Escherichia coli ybhK Putative gluconeogenesis factor

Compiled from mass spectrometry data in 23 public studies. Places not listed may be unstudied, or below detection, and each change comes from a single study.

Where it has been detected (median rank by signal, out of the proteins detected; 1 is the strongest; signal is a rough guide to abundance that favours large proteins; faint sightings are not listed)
- cultured cells (Escherichia coli with Escherichia virus T7) | #1300 of 2700 (1 study)
- biofilm | #1300 of 2400 (1 study)
- cultured cells | #1300 of 2200 (19 studies, middle half 1200 to 1600)

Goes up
- 90 min outgrowth vs stationary phase (0 min) — Escherichia coli K-12 cells growing in LB — 4.5× (n=2)
- nitroxoline-resistant mutant M7 vs wild type — Escherichia coli ATCC 25922 grown to early stationary phase in Mueller-Hinton broth — 2.9× (n=4)

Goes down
- periplasmic hGH production (OmpA signal peptide) vs empty vector — Escherichia coli W3110 Δrha cells carrying a rhamnose-inducible expression vector, grown in LB — 2× (n=3)
- sdsR deletion vs wild type — Escherichia coli K-12 MG1655 cells grown in Gutnick minimal medium and nitrogen-starved for 24 h — 1.4× (n=3)